RING1B (RNF2) immunoprecipitation interactome in quiescent human fibroblasts

RING1B (gene RNF2) is the catalytic E3 ubiquitin ligase of Polycomb repressive complex 1, which monoubiquitinates histone H2A lysine 119 to help repress target genes. Endogenous RING1B was immunoprecipitated from nuclease-treated lysates of quiescent, reversibly non-dividing human fibroblasts and compared with a non-specific IgG pull-down from the same cells.

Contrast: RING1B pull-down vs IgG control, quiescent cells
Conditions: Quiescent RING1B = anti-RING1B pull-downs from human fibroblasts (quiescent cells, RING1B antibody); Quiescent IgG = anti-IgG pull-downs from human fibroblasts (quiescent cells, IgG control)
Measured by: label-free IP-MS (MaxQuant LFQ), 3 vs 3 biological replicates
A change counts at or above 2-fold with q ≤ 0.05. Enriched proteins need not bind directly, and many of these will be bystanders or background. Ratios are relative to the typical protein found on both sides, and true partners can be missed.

Of 874 proteins tested, 125 were enriched.

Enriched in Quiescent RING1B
RNF2 E3 ubiquitin-protein ligase RING2 [Q99496] | 23000×, 3/3 agree, q=3e-06
CSNK2A2 Casein kinase II subunit alpha' [P19784] | 530×, 3/3 agree, q=1e-05
USP7 Ubiquitin carboxyl-terminal hydrolase 7 [Q93009] | 300×, 3/3 agree, q=2e-06
CSNK2B Casein kinase II subunit beta [P67870] | 170×, 3/3 agree, q=3e-06
CSNK2A1/CSNK2A3 Casein kinase II subunit alpha [P68400] | 46×, 3/3 agree, q=6e-05
SQSTM1 Sequestosome-1 [Q13501] | 38×, 3/3 agree, q=0.002
PTCD3 Small ribosomal subunit protein mS39 [Q96EY7] | 33×, 3/3 agree, q=0.0001
MRPS22 Small ribosomal subunit protein mS22 [P82650] | 29×, 3/3 agree, q=0.0005
TPR Nucleoprotein TPR [P12270] | 24×, 3/3 agree, q=0.004
EHMT2 Histone-lysine N-methyltransferase EHMT2 [Q96KQ7] | 13×, 3/3 agree, q=0.01
MRPS5 Small ribosomal subunit protein uS5m [P82675] | 11×, 3/3 agree, q=0.008
MRPS28 Small ribosomal subunit protein bS1m [Q9Y2Q9] | 11×, 3/3 agree, q=0.0004
AKAP8L A-kinase anchor protein 8-like [Q9ULX6] | 11×, 3/3 agree, q=0.02
MRPS23 Small ribosomal subunit protein mS23 [Q9Y3D9] | 9.8×, 3/3 agree, q=0.01
MRPS7 Small ribosomal subunit protein uS7m [Q9Y2R9] | 9.2×, 3/3 agree, q=0.0005
MRPS31 Small ribosomal subunit protein mS31 [Q92665] | 8.6×, 3/3 agree, q=0.0005
YWHAQ 14-3-3 protein theta [P27348] | 7.6×, 3/3 agree, q=0.001
CCAR2 Cell cycle and apoptosis regulator protein 2 [Q8N163] | 7×, 3/3 agree, q=0.03
HDAC2 Histone deacetylase 2 [Q92769] | 6.7×, 3/3 agree, q=0.002
SNX9 Sorting nexin-9 [Q9Y5X1] | 6.4×, 3/3 agree, q=0.002
MRPS34 Small ribosomal subunit protein mS34 [P82930] | 6.4×, 3/3 agree, q=0.004
NFIX Nuclear factor 1 [C9JWJ8] | 6.3×, 3/3 agree, q=0.01
MRPS35 Small ribosomal subunit protein mS35 [P82673] | 6×, 3/3 agree, q=0.001
MTA2 Metastasis-associated protein MTA2 [O94776] | 4.6×, 3/3 agree, q=0.007
CBX3 Chromobox protein homolog 3 [Q13185] | 3.9×, 3/3 agree, q=0.002
CCT8 T-complex protein 1 subunit theta [P50990] | 3.8×, 3/3 agree, q=0.004
RBPJ Recombining binding protein suppressor of hairless [Q06330] | 3.7×, 3/3 agree, q=0.02
HCFC1 Host cell factor 1 [P51610] | 3.7×, 3/3 agree, q=0.02
MRPS10 Small ribosomal subunit protein uS10m [P82664] | 3.4×, 3/3 agree, q=0.01
JUN Transcription factor Jun [P05412] | 3.4×, 3/3 agree, q=0.02
KANK2 KN motif and ankyrin repeat domain-containing protein 2 [Q63ZY3] | 3.4×, 3/3 agree, q=0.01
RBBP4 Histone-binding protein RBBP4 [Q09028] | 3.4×, 3/3 agree, q=0.02
YWHAE 14-3-3 protein epsilon [P62258] | 3.3×, 3/3 agree, q=0.004
TCP1 T-complex protein 1 subunit alpha [P17987] | 3.2×, 3/3 agree, q=0.008
HSPD1 60 kDa heat shock protein, mitochondrial [P10809] | 3×, 3/3 agree, q=0.002
BAG2 BAG family molecular chaperone regulator 2 [O95816] | 2.9×, 3/3 agree, q=0.01
CCT3 T-complex protein 1 subunit gamma [P49368] | 2.8×, 3/3 agree, q=0.007
P4HA1 Prolyl 4-hydroxylase subunit alpha-1 [P13674] | 2.8×, 3/3 agree, q=0.02
RUVBL2 RuvB-like 2 [Q9Y230] | 2.8×, 3/3 agree, q=0.01
RCN2 Reticulocalbin-2 [Q14257] | 2.6×, 3/3 agree, q=0.02
RUVBL1 RuvB-like 1 [Q9Y265] | 2.4×, 3/3 agree, q=0.02
CTBP1 C-terminal-binding protein 1 [Q13363] | 2.3×, 3/3 agree, q=0.05

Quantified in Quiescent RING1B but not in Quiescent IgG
PCGF2 Polycomb group RING finger protein 2 [P35227] | 3/3 replicates
BMI1 Polycomb complex protein BMI-1 [P35226] | 3/3 replicates
CBX8 Chromobox protein homolog 8 [Q9HC52] | 3/3 replicates
PHC3 Polyhomeotic-like protein 3 [Q8NDX5] | 3/3 replicates
PCGF6 Polycomb group RING finger protein 6 [Q9BYE7] | 3/3 replicates
YAF2 YY1-associated factor 2 [Q8IY57] | 3/3 replicates
PHC1 Polyhomeotic-like protein 1 [P78364] | 3/3 replicates
CBX6 Chromobox protein homolog 6 [O95503] | 3/3 replicates
RING1 E3 ubiquitin-protein ligase RING1 [Q06587] | 3/3 replicates
FBRS Probable fibrosin-1 [Q9HAH7] | 3/3 replicates
RYBP RING1 and YY1-binding protein [Q8N488] | 3/3 replicates
PCGF3 Polycomb group RING finger protein 3 [Q3KNV8] | 3/3 replicates
PCGF5 Polycomb group RING finger protein 5 [Q86SE9] | 3/3 replicates
DCAF7 DDB1- and CUL4-associated factor 7 [P61962] | 3/3 replicates
CBX4 E3 SUMO-protein ligase CBX4 [O00257] | 3/3 replicates
SCML2 Sex comb on midleg-like protein 2 [Q9UQR0] | 3/3 replicates
PCGF1 Polycomb group RING finger protein 1 [Q9BSM1] | 3/3 replicates
BCORL1 BCL-6 corepressor-like protein 1 [Q5H9F3] | 3/3 replicates
CBX7 Chromobox protein homolog 7 [O95931] | 3/3 replicates
FBRSL1 Fibrosin-1-like protein [Q9HCM7] | 3/3 replicates
SCMH1 Polycomb protein SCMH1 [Q96GD3] | 3/3 replicates
ZNF281 Zinc finger protein 281 [Q9Y2X9] | 3/3 replicates
TCF12 Transcription factor 12 [Q99081] | 3/3 replicates
CBX2 Chromobox protein homolog 2 [Q14781] | 3/3 replicates
RUNX1 Runt-related transcription factor 1 [Q01196] | 3/3 replicates
KDM2B Lysine-specific demethylase 2B [Q8NHM5] | 3/3 replicates
ARID5B AT-rich interactive domain-containing protein 5B [Q14865] | 3/3 replicates
BCOR BCL-6 corepressor [Q6W2J9] | 3/3 replicates
L3MBTL2 Lethal(3)malignant brain tumor-like protein 2 [Q969R5] | 3/3 replicates
EHMT1 Histone-lysine N-methyltransferase EHMT1 [Q9H9B1] | 3/3 replicates
QSER1 Glutamine and serine-rich protein 1 [Q2KHR3] | 3/3 replicates
BNC2 Zinc finger protein basonuclin-2 [Q6ZN30] | 3/3 replicates
MLLT1 Protein ENL [Q03111] | 3/3 replicates
ZNF148 Zinc finger protein 148 [Q9UQR1] | 3/3 replicates
MRPS14 Small ribosomal subunit protein uS14m [O60783] | 3/3 replicates
MRPS2 Small ribosomal subunit protein uS2m [Q9Y399] | 3/3 replicates
MRPS18B Small ribosomal subunit protein mS40 [Q9Y676] | 3/3 replicates
DAP3 Small ribosomal subunit protein mS29 [P51398] | 3/3 replicates
MRPS26 Small ribosomal subunit protein mS26 [Q9BYN8] | 3/3 replicates
AUTS2 Autism susceptibility gene 2 protein [Q8WXX7] | 3/3 replicates
E2F6 Transcription factor E2F6 [O75461] | 3/3 replicates
MRPS6 Small ribosomal subunit protein bS6m [P82932] | 3/3 replicates
TBX2 T-box transcription factor TBX2 [Q13207] | 3/3 replicates
CHD6 Chromodomain-helicase-DNA-binding protein 6 [Q8TD26] | 3/3 replicates
NFAT5 Nuclear factor of activated T-cells 5 [O94916] | 3/3 replicates
MRPS17 Small ribosomal subunit protein uS17m [Q9Y2R5] | 3/3 replicates
FOXP1 Forkhead box protein P1 [Q9H334] | 3/3 replicates
HDAC1 Histone deacetylase 1 [Q13547] | 3/3 replicates
MRPS25 Small ribosomal subunit protein mS25 [P82663] | 3/3 replicates
NCOR1 Nuclear receptor corepressor 1 [O75376] | 3/3 replicates
TSHZ3 Teashirt homolog 3 [Q63HK5] | 3/3 replicates
NUP93 Nuclear pore complex protein Nup93 [Q8N1F7] | 3/3 replicates
TBL1XR1 F-box-like/WD repeat-containing protein TBL1XR1 [Q9BZK7] | 3/3 replicates
NRF1 Nuclear respiratory factor 1 [Q16656] | 3/3 replicates
CBFB Core-binding factor subunit beta [Q13951] | 3/3 replicates
MIDEAS Mitotic deacetylase-associated SANT domain protein [Q6PJG2] | 3/3 replicates
KDM1A Lysine-specific histone demethylase 1A [O60341] | 3/3 replicates
MRPS12 Small ribosomal subunit protein uS12m [O15235] | 3/3 replicates
ZNF644 Zinc finger protein 644 [Q9H582] | 3/3 replicates
CEBPB CCAAT/enhancer-binding protein beta [P17676] | 3/3 replicates
QRICH1 Transcriptional regulator QRICH1 [Q2TAL8] | 3/3 replicates
MRPS16 Small ribosomal subunit protein bS16m [Q9Y3D3] | 3/3 replicates
ZEB2 Zinc finger E-box-binding homeobox 2 [O60315] | 3/3 replicates
EMSY BRCA2-interacting transcriptional repressor EMSY [Q7Z589] | 3/3 replicates
MRPS21 Small ribosomal subunit protein bS21m [P82921] | 3/3 replicates
ZMYND11 Zinc finger MYND domain-containing protein 11 [Q15326] | 3/3 replicates
MAX Protein max [P61244] | 3/3 replicates
TFDP1 Transcription factor Dp-1 [Q14186] | 3/3 replicates
CCT2 T-complex protein 1 subunit beta [P78371] | 3/3 replicates
NCOR2 Nuclear receptor corepressor 2 [Q9Y618] | 3/3 replicates
SAMD1 Sterile alpha motif domain-containing protein 1 [Q6SPF0] | 3/3 replicates
TFCP2 Alpha-globin transcription factor CP2 [Q12800] | 3/3 replicates
MRPS24 Small ribosomal subunit protein uS3m [Q96EL2] | 3/3 replicates
CENPB Major centromere autoantigen B [P07199] | 3/3 replicates
ZNF384 Zinc finger protein 384 [Q8TF68] | 3/3 replicates
KNL1 Outer kinetochore KNL1 complex subunit KNL1 [Q8NG31] | 3/3 replicates
ZFY/ZFX Zinc finger Y-chromosomal protein [P08048] | 3/3 replicates
FOXK1 Forkhead box protein K1 [P85037] | 3/3 replicates
WDR26 WD repeat-containing protein 26 [Q9H7D7] | 3/3 replicates
CCT4 T-complex protein 1 subunit delta [P50991] | 3/3 replicates
BPTF Nucleosome-remodeling factor subunit BPTF [Q12830] | 3/3 replicates
GATAD2A Transcriptional repressor p66-alpha [Q86YP4] | 3/3 replicates
SMAD3/SMAD2/SMAD9 Mothers against decapentaplegic homolog 3 [P84022] | 3/3 replicates

Canonical PRC1 subunits (BMI1, PCGF2, CBX6, CBX8, PHC1, PHC3) and the RING1B paralogue RING1 are detected only with the bait. Variant PRC1 components (RYBP, YAF2, PCGF3, PCGF5, PCGF6, FBRS), casein kinase 2 and USP7 are also enriched. Mitochondrial small ribosomal subunit proteins are enriched as well and may reflect non-specific binding.